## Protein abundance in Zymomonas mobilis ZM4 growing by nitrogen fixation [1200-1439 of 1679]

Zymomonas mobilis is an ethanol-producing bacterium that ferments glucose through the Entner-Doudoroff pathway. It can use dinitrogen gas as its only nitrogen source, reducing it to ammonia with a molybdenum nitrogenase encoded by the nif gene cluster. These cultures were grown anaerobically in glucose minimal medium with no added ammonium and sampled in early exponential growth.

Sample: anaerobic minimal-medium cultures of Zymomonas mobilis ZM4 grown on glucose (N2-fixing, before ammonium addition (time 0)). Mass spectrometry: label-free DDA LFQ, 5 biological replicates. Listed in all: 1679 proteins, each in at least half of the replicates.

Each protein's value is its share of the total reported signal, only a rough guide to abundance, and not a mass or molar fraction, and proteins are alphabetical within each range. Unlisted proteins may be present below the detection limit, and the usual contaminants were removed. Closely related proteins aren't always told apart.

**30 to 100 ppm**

| Symbol | Name |
| --- | --- |
| aroK | Shikimate kinase |
| lipB | Octanoyltransferase |
| rmuC | DNA recombination protein RmuC homolog |
| tdk | Thymidine kinase |
| ZMO0082 | Chemotaxis protein methyltransferase |
| ZMO0190 | Transcriptional regulator, RpiR family |
| ZMO0264 | Aspartyl protease |
| ZMO0343 | Probable branched-chain-amino-acid aminotransferase |
| ZMO0356 | Cell shape-determining protein MreC |
| ZMO0403 | Ppx/GppA phosphatase |
| ZMO0430 | Pyrimidine 5'-nucleotidase |
| ZMO0476 | Riboflavin biosynthesis protein RibD |
| ZMO0505 | Uncharacterized RNA pseudouridine synthase ZMO0505 |
| ZMO0588 | Lipopolysaccharide assembly protein A domain-containing protein |
| ZMO0613 | Flagellar basal-body rod protein FlgC |
| ZMO0642 | Flagellar protein FliL |
| ZMO0681 | CRISPR-associated helicase Cas3 family |
| ZMO0683 | CRISPR-associated protein, Csy2 family |
| ZMO0695 | Uncharacterized protein |
| ZMO0710 | DUF2066 domain-containing protein |
| ZMO0747 | DUF3617 family protein |
| ZMO0893 | Beta-lactamase |
| ZMO0928 | Peptidase S58 DmpA |
| ZMO0950 | GCN5-related N-acetyltransferase |
| ZMO0952 |  |
| ZMO0958 | Cytochrome c1 |
| ZMO1013 | dTTP/UTP pyrophosphatase |
| ZMO1026 | Uncharacterized protein |
| ZMO1064 | Phage shock protein B |
| ZMO1091 | DNA polymerase III, delta prime subunit |
| ZMO1162 | histidine kinase |
| ZMO1232 | Glycosyl transferase group 1 |
| ZMO1273 | Amidohydrolase 3 |
| ZMO1306 | Hemolysin A |
| ZMO1380 | Transcriptional regulator, AraC family |
| ZMO1381 | Aminoglycoside phosphotransferase |
| ZMO1393 | Permease YjgP/YjgQ family protein |
| ZMO1447 | GumN family protein |
| ZMO1490 | Outer membrane protein beta-barrel domain-containing protein |
| ZMO1536 | ATPase involved in DNA repair |
| ZMO1563 | Salt-induced outer membrane protein |
| ZMO1644 | DEAD/DEAH box helicase domain protein |
| ZMO1668 | Disulfide bond formation protein DsbB |
| ZMO1989 | Methylated-DNA/protein-cysteine methyltransferase |
| ZMO2007 | DUF2155 domain-containing protein |
| ZMOp129 |  |
| ZMOp407 |  |

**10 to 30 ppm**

| Id | Name |
| --- | --- |
| coaE | Dephospho-CoA kinase |
| coaX | Type III pantothenate kinase |
| hrcA | Heat-inducible transcription repressor HrcA |
| lexA | LexA repressor |
| pth | Peptidyl-tRNA hydrolase |
| rlmH | Ribosomal RNA large subunit methyltransferase H |
| rluD | Ribosomal large subunit pseudouridine synthase D |
| rnhB | Ribonuclease HII |
| tilS | tRNA(Ile)-lysidine synthase |
| trmD | tRNA (guanine-N(1)-)-methyltransferase |
| ybeY | Endoribonuclease YbeY |
| ZMO0001 | TonB-dependent receptor plug |
| ZMO0002 | Aminotransferase class I and II |
| ZMO0012 | Heme chaperone HemW |
| ZMO0018 |  |
| ZMO0028 | Restriction endonuclease |
| ZMO0059 | Glycerate kinase |
| ZMO0060 | Uncharacterized protein |
| ZMO0085 | Methyl-accepting chemotaxis sensory transducer |
| ZMO0092 | Uncharacterized protein |
| ZMO0110 | Glycosyl transferase family 2 |
| ZMO0175 | Uncharacterized protein |
| ZMO0195 | N-acetylmuramoyl-L-alanine amidase |
| ZMO0208 | GCN5-related N-acetyltransferase |
| ZMO0233 | SnoaL-like domain-containing protein |
| ZMO0243 | Uncharacterized protein |
| ZMO0250 | Response regulator receiver protein |
| ZMO0265 | Uncharacterized protein |
| ZMO0267 | Aspartyl protease |
| ZMO0269 | Uncharacterized protein |
| ZMO0271 |  |
| ZMO0274 | RNA polymerase sigma-54 factor |
| ZMO0277 | Lipopolysaccharide export system protein LptC |
| ZMO0290 | DUF445 domain-containing protein |
| ZMO0293 | Sugar transporter |
| ZMO0301 | PepSY-associated TM helix domain protein |
| ZMO0307 | Capsule polysaccharide biosynthesis protein |
| ZMO0313 | L-2-amino-thiazoline-4-carboxylic acid hydrolase-like protein |
| ZMO0315 | C-type lysozyme inhibitor domain-containing protein |
| ZMO0347 |  |
| ZMO0349 | UPF0301 protein ZMO0349 |
| ZMO0359 | Penicillin-binding protein 2 |
| ZMO0360 |  |
| ZMO0371 | Aspartate racemase |
| ZMO0389 | Constituent protein |
| ZMO0390 | Uncharacterized protein |
| ZMO0394 | Uncharacterized protein |
| ZMO0471 | Transcriptional regulator, LysR family |
| ZMO0480 | histidine kinase |
| ZMO0481 | Uncharacterized protein |
| ZMO0488 | Lipoprotein |
| ZMO0496 | Surface antigen (D15) |
| ZMO0513 | Phosphoesterase PA-phosphatase related protein |
| ZMO0547 | Chloride channel core |
| ZMO0561 | TonB-dependent receptor plug |
| ZMO0562 | Aminotransferase class I and II |
| ZMO0581 | Major facilitator superfamily MFS_1 |
| ZMO0610 | Flagellar basal-body rod protein FlgF |
| ZMO0614 | Flagellar basal body rod protein FlgB |
| ZMO0631 | Sigma54 specific transcriptional regulator, Fis family |
| ZMO0653 | PurR-regulated permease PerM |
| ZMO0663 | DNA repair protein RadC |
| ZMO0665 | YnbE-like lipoprotein |
| ZMO0680 |  |
| ZMO0686 | Signal transduction protein |
| ZMO0688 | Auxin Efflux Carrier |
| ZMO0703 | Acyl-peptide hydrolase |
| ZMO0754 | Sterol-binding domain protein |
| ZMO0770 | Magnesium transporter MgtE |
| ZMO0774 | Transcriptional regulator, LysR family |
| ZMO0800 | ABC transporter related protein |
| ZMO0818 | 6-carboxy-5,6,7,8-tetrahydropterin synthase |
| ZMO0860 | Ferredoxin |
| ZMO0880 | histidine kinase |
| ZMO0892 | Helicase c2 |
| ZMO0894 | NERD domain protein |
| ZMO0939 | Guanine deaminase |
| ZMO0947 | Glycosyl transferase family 2 |
| ZMO0956 | Ubiquinol-cytochrome c reductase iron-sulfur subunit |
| ZMO0966 | Drug resistance transporter, EmrB/QacA subfamily |
| ZMO0972 | Hopanoid biosynthesis associated glycosyl transferase protein HpnI |
| ZMO0981 | ABC transporter related protein |
| ZMO0998 |  |
| ZMO1012 | Uncharacterized protein |
| ZMO1027 | Anaerobic ribonucleoside-triphosphate reductase activating protein |
| ZMO1049 | Phosphate transport system permease protein PstA |
| ZMO1061 | Sigma54 specific transcriptional acivator, PspF, Fis family |
| ZMO1065 | Phage shock protein C, PspC |
| ZMO1095 | MazG family protein |
| ZMO1101 | tRNA threonylcarbamoyladenosine biosynthesis protein TsaE |
| ZMO1102 | histidine kinase |
| ZMO1131 | Cyclase/dehydrase |
| ZMO1169 | ATPase BadF/BadG/BcrA/BcrD type |
| ZMO1170 | Antibiotic biosynthesis monooxygenase |
| ZMO1185 | Uracil-DNA glycosylase superfamily |
| ZMO1231 | Single-stranded-DNA-specific exonuclease RecJ |
| ZMO1242 | Uncharacterized protein ZMO1242 |
| ZMO1252 | Cytochrome c biogenesis factor-like protein |
| ZMO1260 | TonB-dependent receptor |
| ZMO1261 | Extracellular solute-binding protein family 3 |
| ZMO1286 | Sorbitol dehydrogenase small subunit |
| ZMO1287 | Glycosyl transferase group 1 |
| ZMO1295 |  |
| ZMO1308 | DNA polymerase III chi subunit HolC |
| ZMO1317 | Thymidylate kinase |
| ZMO1322 | Two component transcriptional regulator, winged helix family |
| ZMO1336 | Transcriptional regulator, LysR family |
| ZMO1337 | Putative quercetin 2,3-dioxygenase ZMO1337 |
| ZMO1372 | Short-chain dehydrogenase/reductase SDR |
| ZMO1377 | OmpL-like beta-barrel porin-2 |
| ZMO1391 | Diacylglycerol kinase catalytic region |
| ZMO1394 | Permease YjgP/YjgQ family protein |
| ZMO1399 | Fatty acid hydroxylase |
| ZMO1426 | DNA repair protein RadC |
| ZMO1438 | Transcriptional regulator, AsnC family |
| ZMO1448 | Uncharacterized protein |
| ZMO1463 | TonB-dependent receptor |
| ZMO1476 | Uncharacterized protein |
| ZMO1477 | Uncharacterized protein |
| ZMO1510 |  |
| ZMO1512 | ABC transporter related protein |
| ZMO1524 | EamA domain-containing protein |
| ZMO1540 | FeoA family protein |
| ZMO1547 | Transcriptional regulator, TetR family |
| ZMO1568 | TonB-dependent receptor |
| ZMO1574 | Transcriptional regulator, LysR family |
| ZMO1578 | Short-chain dehydrogenase/reductase SDR |
| ZMO1579 | Hydrolases of the alpha/beta superfamily K06889 |
| ZMO1584 |  |
| ZMO1591 | Phospholipid/cholesterol/gamma-HCH transport system permease protein |
| ZMO1603 | Beta-lactamase hydrolase-like protein phosphatase-like domain-containing protein |
| ZMO1624 | Mg chelatase, subunit ChlI |
| ZMO1625 |  |
| ZMO1628 | PepSY-associated TM helix domain protein |
| ZMO1655 | Antioxidant, AhpC/TSA family protein |
| ZMO1660 | Rap1a immunity protein domain-containing protein |
| ZMO1662 |  |
| ZMO1670 | Uncharacterized protein |
| ZMO1672 | Uncharacterized protein |
| ZMO1677 | Adenine DNA glycosylase |
| ZMO1679 | AMP nucleosidase |
| ZMO1682 | Aminotransferase |
| ZMO1696 | Zinc-type alcohol dehydrogenase-like protein |
| ZMO1699 | Exodeoxyribonuclease III Xth |
| ZMO1700 | Uncharacterized protein |
| ZMO1704 | Peptidase S16 lon domain protein |
| ZMO1734 | CDP-glycerol:poly(Glycerophosphate) glycerophosphotransferase |
| ZMO1735 | Glycosyl transferase group 1 |
| ZMO1743 | Bis(5'nucleosyl)-tetraphosphatase, ApaH |
| ZMO1769 | Lipoprotein |
| ZMO1786 | Uncharacterized protein |
| ZMO1819 | NifZ family protein |
| ZMO1841 | Positive regulator of sigma E, RseC/MucC |
| ZMO1846 | ABC transporter related protein |
| ZMO1853 | Dihydrodipicolinate synthetase |
| ZMO1855 | Glutamine amidotransferase class-I |
| ZMO1883 | D-isomer specific 2-hydroxyacid dehydrogenase NAD-binding protein |
| ZMO1884 |  |
| ZMO1916 | Uncharacterized protein |
| ZMO1921 |  |
| ZMO1923 | Sulfatase |
| ZMO1932 | Uncharacterized protein |
| ZMO1944 | Transcriptional regulator, GntR family with aminotransferase domain |
| ZMO1950 | Aminotransferase |
| ZMO1960 | Uncharacterized protein |
| ZMO1961 | DUF2336 domain-containing protein |
| ZMO1974 | Transcriptional regulator, ArgP, LysR family |
| ZMO1979 | Chromosome partitioning protein ParA |
| ZMO2005 | ATP synthase protein I |
| ZMO2012 | Carrier domain-containing protein |
| ZMO2021 | DUF2474 domain-containing protein |
| ZMOp102 |  |
| ZMOp105 |  |
| ZMOp108 |  |
| ZMOp201 |  |
| ZMOp206 |  |
| ZMOp211 |  |
| ZMOp218 |  |
| ZMOp219 |  |
| ZMOp226 |  |
| ZMOp229 |  |
| ZMOp311 |  |
| ZMOp327 |  |
| ZMOp332 |  |
| ZMOp338 |  |
| ZMOp344 |  |
| ZMOp410 |  |
| ZMOp415 |  |
| ZMOp416 |  |
| ZMOp425 |  |
| ZMOp427 |  |
| ZMOp430 |  |
| ZMOp431 |  |